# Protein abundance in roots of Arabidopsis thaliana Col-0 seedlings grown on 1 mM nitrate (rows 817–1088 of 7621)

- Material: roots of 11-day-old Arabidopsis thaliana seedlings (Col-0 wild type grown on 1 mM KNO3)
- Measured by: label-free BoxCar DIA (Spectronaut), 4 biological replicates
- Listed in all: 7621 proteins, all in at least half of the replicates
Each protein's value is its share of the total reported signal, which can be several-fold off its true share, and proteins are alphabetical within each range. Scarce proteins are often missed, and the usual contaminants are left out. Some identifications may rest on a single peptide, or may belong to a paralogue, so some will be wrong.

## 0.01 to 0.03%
{"gene name": "4CL2", "protein name": "4-coumarate--CoA ligase 2"}
{"gene name": "AAO1", "protein name": "Indole-3-acetaldehyde oxidase"}
{"gene name": "AAP19-1", "protein name": "AP-1 complex subunit sigma-1"}
{"gene name": "ABCB19", "protein name": "ABC transporter B family member 19"}
{"gene name": "ABCG37", "protein name": "ABC transporter G family member 37"}
{"gene name": "ACA2", "protein name": "Calcium-transporting ATPase 2, plasma membrane-type"}
{"gene name": "ACX2", "protein name": "Acyl-coenzyme A oxidase 2, peroxisomal"}
{"gene name": "AGD5", "protein name": "ADP-ribosylation factor GTPase-activating protein AGD5"}
{"gene name": "AIR3", "protein name": "Subtilisin-like protease SBT5.3"}
{"gene name": "AKR4C8", "protein name": "Aldo-keto reductase family 4 member C8"}
{"gene name": "ALATS", "protein name": "Alanine--tRNA ligase"}
{"gene name": "ALDH12A1", "protein name": "Delta-1-pyrroline-5-carboxylate dehydrogenase 12A1, mitochondrial"}
{"gene name": "ALDH5F1", "protein name": "Succinate-semialdehyde dehydrogenase, mitochondrial"}
{"gene name": "ALDH6B2", "protein name": "Methylmalonate-semialdehyde dehydrogenase [acylating], mitochondrial"}
{"gene name": "ALIS3", "protein name": "ALA-interacting subunit 3"}
{"gene name": "AMT1-1", "protein name": "Ammonium transporter 1 member 1"}
{"gene name": "AP1M2", "protein name": "AP-1 complex subunit mu-2"}
{"gene name": "AP2M", "protein name": "AP-2 complex subunit mu"}
{"gene name": "APA1", "protein name": "Aspartic proteinase A1"}
{"gene name": "APS4", "protein name": "ATP sulfurylase 4, chloroplastic"}
{"gene name": "APX3", "protein name": "L-ascorbate peroxidase 3"}
{"gene name": "ARD3", "protein name": "Acireductone dioxygenase 3"}
{"gene name": "ARR8", "protein name": "Two-component response regulator ARR8"}
{"gene name": "ASP4", "protein name": "Aspartate aminotransferase, cytoplasmic isozyme 2"}
{"gene name": "At1g01800", "protein name": "NAD(P)-binding Rossmann-fold superfamily protein"}
{"gene name": "At1g02080", "protein name": "transcription regulator"}
{"gene name": "At1g02150", "protein name": "Pentatricopeptide repeat-containing protein At1g02150"}
{"gene name": "At1g07080", "protein name": "Thioredoxin superfamily protein"}
{"gene name": "At1g09740", "protein name": "Adenine nucleotide alpha hydrolases-like superfamily protein"}
{"gene name": "At1g14620", "protein name": "decoy"}
{"gene name": "At1g15740", "protein name": "Leucine-rich repeat family protein"}
{"gene name": "At1g15810", "protein name": "S15/NS1%2C RNA-binding protein"}
{"gene name": "At1g16350", "protein name": "Inosine-5'-monophosphate dehydrogenase 2"}
{"gene name": "At1g18070", "protein name": "Translation elongation factor EF1A/initiation factor IF2gamma family protein"}
{"gene name": "At1g20880", "protein name": "RNA-binding (RRM/RBD/RNP motifs) family protein"}
{"gene name": "At1g30730", "protein name": "Berberine bridge enzyme-like 11"}
{"gene name": "At1g33680", "protein name": "KH domain-containing protein"}
{"gene name": "AT1G34220", "protein name": "Regulator of Vps4 activity in the MVB pathway protein"}
{"gene name": "At1g44770", "protein name": "elongation factor"}
{"gene name": "AT1G48860", "protein name": "RNA 3'-terminal phosphate cyclase/enolpyruvate transferase%2C alpha/beta"}
{"gene name": "At1g51890", "protein name": "Probable LRR receptor-like protein kinase At1g51890"}
{"gene name": "At1g59960", "protein name": "NAD(P)-linked oxidoreductase superfamily protein"}
{"gene name": "At1g63010", "protein name": "SPX domain-containing membrane protein At1g63010"}
{"gene name": "At1g66800", "protein name": "NAD(P)-binding Rossmann-fold superfamily protein"}
{"gene name": "At1g67280", "protein name": "Probable lactoylglutathione lyase, chloroplastic"}
{"gene name": "AT1G70770", "protein name": "transmembrane protein (Protein of unknown function DUF2359%2C transmembrane)"}
{"gene name": "At1g72020", "protein name": "TonB-dependent heme receptor A"}
{"gene name": "At1g72550", "protein name": "Phenylalanine--tRNA ligase beta subunit, cytoplasmic"}
{"gene name": "At1g74260", "protein name": "Probable phosphoribosylformylglycinamidine synthase, chloroplastic/mitochondrial"}
{"gene name": "At1g76140", "protein name": "Prolyl oligopeptidase family protein"}
{"gene name": "At2g05830", "protein name": "Methylthioribose-1-phosphate isomerase"}
{"gene name": "At2g18330", "protein name": "AAA-type ATPase family protein"}
{"gene name": "At2g18690", "protein name": "transmembrane protein"}
{"gene name": "At2g23930", "protein name": "Probable small nuclear ribonucleoprotein G"}
{"gene name": "AT2G25160", "protein name": "cytochrome P450%2C family 82%2C subfamily F%2C polypeptide 1"}
{"gene name": "At2g32520", "protein name": "alpha/beta-Hydrolases superfamily protein"}
{"gene name": "At2g33220", "protein name": "NADH dehydrogenase [ubiquinone] 1 alpha subcomplex subunit 13-B"}
{"gene name": "At2g36290", "protein name": "alpha/beta-Hydrolases superfamily protein"}
{"gene name": "At2g36300", "protein name": "Integral membrane Yip1 family protein"}
{"gene name": "At2g37690", "protein name": "phosphoribosylaminoimidazole carboxylase%2C putative / AIR carboxylase"}
{"gene name": "At2g41970", "protein name": "Probable protein kinase At2g41970"}
{"gene name": "At3g02650", "protein name": "Small ribosomal subunit protein mS80 (rPPR6)"}
{"gene name": "At3g02760", "protein name": "Histidine--tRNA ligase, cytoplasmic"}
{"gene name": "At3g04600", "protein name": "Tryptophan--tRNA ligase, cytoplasmic"}
{"gene name": "AT3G07480", "protein name": "2Fe-2S ferredoxin-like superfamily protein"}
{"gene name": "At3g08943", "protein name": "ARM repeat superfamily protein"}
{"gene name": "AT3G11070", "protein name": "Outer membrane OMP85 family protein"}
{"gene name": "At3g15020", "protein name": "Malate dehydrogenase 2, mitochondrial"}
{"gene name": "At3g15290", "protein name": "3-hydroxyacyl-CoA dehydrogenase family protein"}
{"gene name": "At3g20120", "protein name": "cytochrome P450%2C family 705%2C subfamily A%2C polypeptide 21"}
{"gene name": "At3g59020", "protein name": "Importin beta-like SAD2 homolog"}
{"gene name": "At4g13780", "protein name": "Methionine--tRNA ligase, cytoplasmic"}
{"gene name": "AT4G17720", "protein name": "RNA-binding (RRM/RBD/RNP motifs) family protein"}
{"gene name": "At4g24130", "protein name": "DUF538 family protein (Protein of unknown function%2C DUF538)"}
{"gene name": "At4g25660", "protein name": "PPPDE putative thiol peptidase family protein"}
{"gene name": "At4g29690", "protein name": "Alkaline-phosphatase-like family protein"}
{"gene name": "At4g29700", "protein name": "Alkaline-phosphatase-like family protein"}
{"gene name": "At4g30010", "protein name": "ATP-dependent RNA helicase"}
{"gene name": "At4g31140", "protein name": "Glucan endo-1,3-beta-glucosidase 5"}
{"gene name": "At4g31340", "protein name": "myosin heavy chain-like protein"}
{"gene name": "At4g35850", "protein name": "Pentatricopeptide repeat-containing protein At4g35850, mitochondrial"}
{"gene name": "At4g36195", "protein name": "Serine carboxypeptidase S28 family protein"}
{"gene name": "At5g01950", "protein name": "Leucine-rich repeat protein kinase family protein"}
{"gene name": "At5g10730", "protein name": "NAD(P)-binding Rossmann-fold superfamily protein"}
{"gene name": "At5g10830", "protein name": "S-adenosyl-L-methionine-dependent methyltransferases superfamily protein"}
{"gene name": "At5g15680", "protein name": "ARM repeat superfamily protein"}
{"gene name": "At5g16450", "protein name": "Putative 4-hydroxy-4-methyl-2-oxoglutarate aldolase 2"}
{"gene name": "AT5G16550", "protein name": "voltage-dependent L-type calcium channel subunit"}
{"gene name": "At5g19440", "protein name": "NAD(P)-binding Rossmann-fold superfamily protein"}
{"gene name": "At5g23400", "protein name": "Leucine-rich repeat (LRR) family protein"}
{"gene name": "At5g27450", "protein name": "Mevalonate kinase"}
{"gene name": "At5g28740", "protein name": "Tetratricopeptide repeat (TPR)-like superfamily protein"}
{"gene name": "At5g37990", "protein name": "Probable S-adenosylmethionine-dependent methyltransferase At5g37990"}
{"gene name": "AT5G40490", "protein name": "RNA-binding (RRM/RBD/RNP motifs) family protein"}
{"gene name": "AT5G43960", "protein name": "Nuclear transport factor 2 (NTF2) family protein with RNA binding (RRM-RBD-RNP motifs) domain-containing protein"}
{"gene name": "AT5G45500", "protein name": "RNI-like superfamily protein"}
{"gene name": "At5g46070", "protein name": "Guanylate-binding family protein"}
{"gene name": "At5g48440", "protein name": "FAD-dependent oxidoreductase family protein"}
{"gene name": "At5g51830", "protein name": "Probable fructokinase-7"}
{"gene name": "AT5G58630", "protein name": "hypothetical protein"}
{"gene name": "At5g63000", "protein name": "Mitochondrial import inner membrane translocase subunit Tim17/Tim22/Tim23 family protein"}
{"gene name": "At5g64270", "protein name": "splicing factor"}
{"gene name": "At5g64400", "protein name": "CHCH domain protein"}
{"gene name": "AT5G66920", "protein name": "SKU5 similar 17"}
{"gene name": "At5g67290", "protein name": "FAD-dependent oxidoreductase family protein"}
{"gene name": "ATG18A", "protein name": "Autophagy-related protein 18a"}
{"gene name": "ATP6-1", "protein name": "ATP synthase subunit a-1"}
{"gene name": "B''BETA", "protein name": "Serine/threonine protein phosphatase 2A regulatory subunit B''beta"}
{"gene name": "BAS1", "protein name": "2-Cys peroxiredoxin BAS1, chloroplastic"}
{"gene name": "BGLU18", "protein name": "Beta-D-glucopyranosyl abscisate beta-glucosidase"}
{"gene name": "BIG", "protein name": "Auxin transport protein BIG"}
{"gene name": "BIG2", "protein name": "Brefeldin A-inhibited guanine nucleotide-exchange protein 2"}
{"gene name": "BIG5", "protein name": "Brefeldin A-inhibited guanine nucleotide-exchange protein 5"}
{"gene name": "BON2", "protein name": "Protein BONZAI 2"}
{"gene name": "BRR2A", "protein name": "DExH-box ATP-dependent RNA helicase DExH12"}
{"gene name": "BTF3", "protein name": "Basic transcription factor 3"}
{"gene name": "CARA", "protein name": "Carbamoyl phosphate synthase small chain, chloroplastic"}
{"gene name": "CBF5", "protein name": "H/ACA ribonucleoprotein complex subunit 4"}
{"gene name": "CBR1", "protein name": "NADH--cytochrome b5 reductase 1"}
{"gene name": "CCMFN1", "protein name": "Cytochrome c biogenesis CcmF N-terminal-like mitochondrial protein 1"}
{"gene name": "CCT7", "protein name": "T-complex protein 1 subunit eta"}
{"gene name": "CINV1", "protein name": "Alkaline/neutral invertase CINV1"}
{"gene name": "CK1", "protein name": "Probable choline kinase 1"}
{"gene name": "CLPC1", "protein name": "Chaperone protein ClpC1, chloroplastic"}
{"gene name": "CPN60B1", "protein name": "Chaperonin 60 subunit beta 1, chloroplastic"}
{"gene name": "CRK29", "protein name": "Cysteine-rich receptor-like protein kinase 29"}
{"gene name": "CRT2", "protein name": "Calreticulin-2"}
{"gene name": "CSN2", "protein name": "COP9 signalosome complex subunit 2"}
{"gene name": "CYC1-1", "protein name": "Cytochrome c1 1, heme protein, mitochondrial"}
{"gene name": "CYTB5-E", "protein name": "Cytochrome b5 isoform E"}
{"gene name": "DER1", "protein name": "Derlin-1"}
{"gene name": "DHAR2", "protein name": "Glutathione S-transferase DHAR2"}
{"gene name": "DRT101", "protein name": "Phosphoacetylglucosamine mutase"}
{"gene name": "DUR3", "protein name": "Urea-proton symporter DUR3"}
{"gene name": "dVPE", "protein name": "Vacuolar-processing enzyme delta-isozyme"}
{"gene name": "EIF(ISO)4G1", "protein name": "Eukaryotic translation initiation factor isoform 4G-1"}
{"gene name": "EMB1027", "protein name": "Arginine--tRNA ligase, chloroplastic/mitochondrial"}
{"gene name": "EMB3004", "protein name": "Bifunctional 3-dehydroquinate dehydratase/shikimate dehydrogenase, chloroplastic"}
{"gene name": "ERD7", "protein name": "Protein EARLY-RESPONSIVE TO DEHYDRATION 7, chloroplastic"}
{"gene name": "EXPB3", "protein name": "Expansin-B3"}
{"gene name": "FLA8", "protein name": "Fasciclin-like arabinogalactan protein 8"}
{"gene name": "FMOGS-OX5", "protein name": "Flavin-containing monooxygenase FMO GS-OX5"}
{"gene name": "FRO1", "protein name": "NADH dehydrogenase [ubiquinone] iron-sulfur protein 4, mitochondrial"}
{"gene name": "FSD1", "protein name": "Superoxide dismutase [Fe] 1, chloroplastic"}
{"gene name": "GDPDL3", "protein name": "Glycerophosphodiester phosphodiesterase GDPDL3"}
{"gene name": "GEP", "protein name": "Probable glutamyl endopeptidase, chloroplastic"}
{"gene name": "GGAT1", "protein name": "Glutamate--glyoxylate aminotransferase 1"}
{"gene name": "GGT3", "protein name": "Glutathione hydrolase 3"}
{"gene name": "GLN1-4", "protein name": "Glutamine synthetase cytosolic isozyme 1-4"}
{"gene name": "GLO5", "protein name": "Glycolate oxidase 3"}
{"gene name": "GLTP1", "protein name": "Glycolipid transfer protein 1"}
{"gene name": "GLY3", "protein name": "Persulfide dioxygenase ETHE1 homolog, mitochondrial"}
{"gene name": "GSH2", "protein name": "Glutathione synthetase, chloroplastic"}
{"gene name": "GSTT1", "protein name": "Glutathione S-transferase T1"}
{"gene name": "HAT", "protein name": "Zinc finger BED domain-containing protein DAYSLEEPER"}
{"gene name": "HEXO1", "protein name": "Beta-hexosaminidase 1"}
{"gene name": "HINT1", "protein name": "Adenylylsulfatase HINT1"}
{"gene name": "HIPP25", "protein name": "Heavy metal-associated isoprenylated plant protein 25"}
{"gene name": "HPCA1", "protein name": "Leucine-rich repeat receptor protein kinase HPCA1"}
{"gene name": "HSP70-7", "protein name": "Heat shock 70 kDa protein 7, chloroplastic"}
{"gene name": "HSP90-1", "protein name": "Heat shock protein 90-1"}
{"gene name": "IGPS", "protein name": "Indole-3-glycerol phosphate synthase, chloroplastic"}
{"gene name": "IMPA6", "protein name": "Importin subunit alpha-6"}
{"gene name": "ISS1", "protein name": "Aromatic aminotransferase ISS1"}
{"gene name": "JAL20", "protein name": "Jacalin-related lectin 20"}
{"gene name": "KAB1", "protein name": "Probable voltage-gated potassium channel subunit beta"}
{"gene name": "KEU", "protein name": "SNARE-interacting protein KEULE"}
{"gene name": "KLCR1", "protein name": "Protein KINESIN LIGHT CHAIN-RELATED 1"}
{"gene name": "KOR", "protein name": "Endoglucanase 25"}
{"gene name": "KTI1", "protein name": "Kunitz trypsin inhibitor 1"}
{"gene name": "LACS9", "protein name": "Long chain acyl-CoA synthetase 9, chloroplastic"}
{"gene name": "LIGB", "protein name": "Extradiol ring-cleavage dioxygenase"}
{"gene name": "LOX1", "protein name": "Linoleate 9S-lipoxygenase 1"}
{"gene name": "LPEAT1", "protein name": "Lysophospholipid acyltransferase LPEAT1"}
{"gene name": "LSM3B", "protein name": "Sm-like protein LSM3B"}
{"gene name": "LSM4", "protein name": "Sm-like protein LSM4"}
{"gene name": "LTA2", "protein name": "Dihydrolipoyllysine-residue acetyltransferase component 4 of pyruvate dehydrogenase complex, chloroplastic"}
{"gene name": "LYM2", "protein name": "LysM domain-containing GPI-anchored protein 2"}
{"gene name": "MCM4", "protein name": "DNA replication licensing factor MCM4"}
{"gene name": "MIK2", "protein name": "MDIS1-interacting receptor like kinase 2"}
{"gene name": "MIRO2", "protein name": "Mitochondrial Rho GTPase 2"}
{"gene name": "MVD2", "protein name": "Diphosphomevalonate decarboxylase MVD2, peroxisomal"}
{"gene name": "NAPRT2", "protein name": "Nicotinate phosphoribosyltransferase 2"}
{"gene name": "NFYB8", "protein name": "Nuclear transcription factor Y subunit B-8"}
{"gene name": "NIT3", "protein name": "Nitrilase 3"}
{"gene name": "NPR4", "protein name": "Regulatory protein NPR4"}
{"gene name": "NPSN11", "protein name": "Novel plant SNARE 11"}
{"gene name": "NTF2", "protein name": "Nuclear transport factor 2"}
{"gene name": "OEP24B", "protein name": "Outer envelope pore protein 24B, chloroplastic"}
{"gene name": "OEP37", "protein name": "Outer envelope pore protein 37, chloroplastic"}
{"gene name": "OST3B", "protein name": "Probable dolichyl-diphosphooligosaccharide--protein glycosyltransferase subunit 3B"}
{"gene name": "P4H5", "protein name": "Prolyl 4-hydroxylase 5"}
{"gene name": "PAC1", "protein name": "Proteasome subunit alpha type-4-A"}
{"gene name": "PAL1", "protein name": "Phenylalanine ammonia-lyase 1"}
{"gene name": "PAL2", "protein name": "Phenylalanine ammonia-lyase 2"}
{"gene name": "PBD2", "protein name": "Proteasome subunit beta type-2-B"}
{"gene name": "PDX12", "protein name": "Pyridoxal 5'-phosphate synthase-like subunit PDX1.2"}
{"gene name": "PEP7", "protein name": "Elicitor peptide 7"}
{"gene name": "PER27", "protein name": "Peroxidase 27"}
{"gene name": "PER44", "protein name": "Peroxidase 44"}
{"gene name": "PFP-ALPHA2", "protein name": "Pyrophosphate--fructose 6-phosphate 1-phosphotransferase subunit alpha 2"}
{"gene name": "PGD3", "protein name": "6-phosphogluconate dehydrogenase, decarboxylating 3, chloroplastic"}
{"gene name": "PGDH2", "protein name": "D-3-phosphoglycerate dehydrogenase 2, chloroplastic"}
{"gene name": "PGIC", "protein name": "Glucose-6-phosphate isomerase, cytosolic"}
{"gene name": "PHB2", "protein name": "Prohibitin-2, mitochondrial"}
{"gene name": "PHB3", "protein name": "Prohibitin-3, mitochondrial"}
{"gene name": "PI4KA1", "protein name": "Phosphatidylinositol 4-kinase alpha 1"}
{"gene name": "PIP2-7", "protein name": "Aquaporin PIP2-7"}
{"gene name": "PIRL9", "protein name": "Plant intracellular Ras-group-related LRR protein 9"}
{"gene name": "PNSL5", "protein name": "Photosynthetic NDH subunit of lumenal location 5, chloroplastic"}
{"gene name": "POP2", "protein name": "Gamma-aminobutyrate transaminase POP2, mitochondrial"}
{"gene name": "PP2AA2", "protein name": "Serine/threonine-protein phosphatase 2A 65 kDa regulatory subunit A beta isoform"}
{"gene name": "PPA6", "protein name": "Soluble inorganic pyrophosphatase 6, chloroplastic"}
{"gene name": "PPAN", "protein name": "Peter Pan-like protein"}
{"gene name": "PRA1A3", "protein name": "PRA1 family protein A3"}
{"gene name": "PRXIIB", "protein name": "Peroxiredoxin-2B"}
{"gene name": "PTI12", "protein name": "PTI1-like tyrosine-protein kinase 2"}
{"gene name": "PURA", "protein name": "Adenylosuccinate synthetase, chloroplastic"}
{"gene name": "QCR9", "protein name": "Cytochrome b-c1 complex subunit 9, mitochondrial"}
{"gene name": "RABB1C", "protein name": "Ras-related protein RABB1c"}
{"gene name": "RABD2A", "protein name": "Ras-related protein RABD2a"}
{"gene name": "RABD2C", "protein name": "Ras-related protein RABD2c"}
{"gene name": "RABF2B", "protein name": "Ras-related protein RABF2b"}
{"gene name": "RALFL22", "protein name": "Protein RALF-like 22"}
{"gene name": "RBP47B", "protein name": "Polyadenylate-binding protein RBP47B"}
{"gene name": "RD21B", "protein name": "Probable cysteine protease RD21B"}
{"gene name": "RER3", "protein name": "Protein RETICULATA-RELATED 3, chloroplastic"}
{"gene name": "RGP5", "protein name": "Probable UDP-arabinopyranose mutase 5"}
{"gene name": "RPL32B", "protein name": "Large ribosomal subunit protein eL32y"}
{"gene name": "RPL7AB", "protein name": "Large ribosomal subunit protein eL8y"}
{"gene name": "RPN12A", "protein name": "26S proteasome non-ATPase regulatory subunit 8 homolog A"}
{"gene name": "RPN1A", "protein name": "26S proteasome non-ATPase regulatory subunit 2 homolog A"}
{"gene name": "RPN2", "protein name": "Dolichyl-diphosphooligosaccharide--protein glycosyltransferase subunit 2"}
{"gene name": "RPS20A", "protein name": "Small ribosomal subunit protein uS10z/uS10x"}
{"gene name": "RPS26B", "protein name": "Small ribosomal subunit protein eS26z"}
{"gene name": "RPS6B", "protein name": "Small ribosomal subunit protein eS6y"}
{"gene name": "RTNLB8", "protein name": "Reticulon-like protein B8"}
{"gene name": "SAC7", "protein name": "Phosphoinositide phosphatase SAC7"}
{"gene name": "SAC9", "protein name": "Probable phosphoinositide phosphatase SAC9"}
{"gene name": "SAHH2", "protein name": "Adenosylhomocysteinase 2"}
{"gene name": "SC35", "protein name": "Serine/arginine-rich splicing factor SC35"}
{"gene name": "SCC2", "protein name": "Sister chromatid cohesion protein SCC2"}
{"gene name": "SCPL29", "protein name": "Serine carboxypeptidase-like 29"}
{"gene name": "SDR4", "protein name": "Short-chain dehydrogenase reductase 4"}
{"gene name": "SEC13A", "protein name": "Protein transport protein SEC13 homolog A"}
{"gene name": "SEOB", "protein name": "Protein SIEVE ELEMENT OCCLUSION B"}
{"gene name": "SFGH", "protein name": "S-formylglutathione hydrolase"}
{"gene name": "SKU5", "protein name": "Monocopper oxidase-like protein SKU5"}
{"gene name": "SLY1", "protein name": "SEC1 family transport protein SLY1"}
{"gene name": "SMD3A", "protein name": "Small nuclear ribonucleoprotein SmD3a"}
{"gene name": "SMT2", "protein name": "24-methylenesterol C-methyltransferase 2"}
{"gene name": "SPP1", "protein name": "Probable sucrose-phosphatase 1"}
{"gene name": "SRC2", "protein name": "Protein SRC2 homolog"}
{"gene name": "SSL9", "protein name": "Protein STRICTOSIDINE SYNTHASE-LIKE 9"}
{"gene name": "STR1", "protein name": "Thiosulfate/3-mercaptopyruvate sulfurtransferase 1, mitochondrial"}
{"gene name": "SUS3", "protein name": "Sucrose synthase 3"}
{"gene name": "TAAC", "protein name": "Thylakoid ADP,ATP carrier protein, chloroplastic"}
{"gene name": "TIF3I1", "protein name": "Eukaryotic translation initiation factor 3 subunit I"}
{"gene name": "TIF4A-2", "protein name": "Eukaryotic initiation factor 4A-2"}
{"gene name": "TIK", "protein name": "TIR domain-containing protein"}
{"gene name": "TIP1-2", "protein name": "Aquaporin TIP1-2"}
{"gene name": "TKL-2", "protein name": "Transketolase-2, chloroplastic"}
{"gene name": "TPLATE", "protein name": "Protein TPLATE"}
{"gene name": "TTL1", "protein name": "TPR repeat-containing thioredoxin TTL1"}
{"gene name": "TUBB6", "protein name": "Tubulin beta-6 chain"}
{"gene name": "TWN2", "protein name": "Valine--tRNA ligase, mitochondrial 1"}
{"gene name": "UGT71C2", "protein name": "UDP-glycosyltransferase 71C2"}
{"gene name": "UGT89C1", "protein name": "Flavonol 7-O-rhamnosyltransferase"}
{"gene name": "VHA-E3", "protein name": "V-type proton ATPase subunit E3"}
{"gene name": "VPS35A", "protein name": "Vacuolar protein sorting-associated protein 35A"}
{"gene name": "WAT1", "protein name": "Protein WALLS ARE THIN 1"}
{"gene name": "WIN1", "protein name": "Acetylornithine aminotransferase, chloroplastic/mitochondrial"}